Title: myl1, Myl1 protein in Xenopus tropicalis

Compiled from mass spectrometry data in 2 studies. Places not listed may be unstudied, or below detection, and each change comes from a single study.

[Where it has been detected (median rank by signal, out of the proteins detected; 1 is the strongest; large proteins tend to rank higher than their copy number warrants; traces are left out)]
toe tip with claw [no. 52 of 2100 (1 study)]
toe tip [no. 71 of 2300 (1 study)]
back skin [no. 200 of 2100 (1 study)]
embryo [no. 730 of 1900 (1 study)]

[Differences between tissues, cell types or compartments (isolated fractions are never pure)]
clawed inner toe tips vs back skin — Xenopus tropicalis — 4.5x higher (n=3)